## CML12 Calmodulin-like protein 12 in Arabidopsis thaliana [P25071]

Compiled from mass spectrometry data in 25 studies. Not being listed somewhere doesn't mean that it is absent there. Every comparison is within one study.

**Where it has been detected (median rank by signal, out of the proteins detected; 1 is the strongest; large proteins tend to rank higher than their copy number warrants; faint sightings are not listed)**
* whole plant  #1100 of 4600 (3 studies, 650 to 3100)
* shoot  #2300 of 6000 (3 studies, 2200 to 3300)
* leaf  #1700 of 3100 (4 studies, 870 to 2600)
* seedling  #2400 of 4600 (10 studies, middle half 1400 to 2800)

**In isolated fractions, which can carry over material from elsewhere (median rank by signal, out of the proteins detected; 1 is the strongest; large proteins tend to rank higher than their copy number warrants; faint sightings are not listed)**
* chloroplasts  #1100 of 3700 (1 study)

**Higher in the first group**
* ciaf1-1 mutant vs wild type Col-0 — leaves of mature rosette of Arabidopsis thaliana — 1.4-fold (n=2)
* amiNAA10 knockdown vs wild type — leaves of Arabidopsis thaliana — 1.8-fold (n=3)
* pNHP1 line vs wild type — leaves of 28-day-old Arabidopsis thaliana plants — 3-fold (n=3)
* pNHP2 line vs wild type — leaves of 28-day-old Arabidopsis thaliana plants — 3.3-fold (n=3)
* snap33-1 mutant vs wild type — 12-day-old Arabidopsis thaliana seedlings — 3.5-fold (n=3)
* var1-1 mutant vs wild type, under cold stress at 12 °C — whole Arabidopsis thaliana plants — 3.3-fold (n=3)
* carbon starvation vs control with carbon, in atg5 knockout — Arabidopsis thaliana plants — 2.8-fold (n=4)

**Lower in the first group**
* 8 h high light vs normal light, in deg1 mutant — leaves of 5-week-old Arabidopsis thaliana Col-0 plants — 3.7-fold (n=4)
* nitrogen starvation vs control with nitrogen, in atg5 knockout — Arabidopsis thaliana plants — quantified only in atg5 control (n=4)